RNA pseudouridine synthase D3 (RPUSD3) in Chlorocebus sabaeus

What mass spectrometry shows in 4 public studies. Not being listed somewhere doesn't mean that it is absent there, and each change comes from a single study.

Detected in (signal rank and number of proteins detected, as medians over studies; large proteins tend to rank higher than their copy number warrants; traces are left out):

• Vero E6 cells | no. 2100 of 5100 (2 studies, 1800 to 2500)
• Vero E6 cells (Chlorocebus sabaeus with Severe acute respiratory syndrome coronavirus 2) | no. 2200 of 4400 (3 studies, 1900 to 2600)
• COS-7 cells | no. 4200 of 7900 (1 study)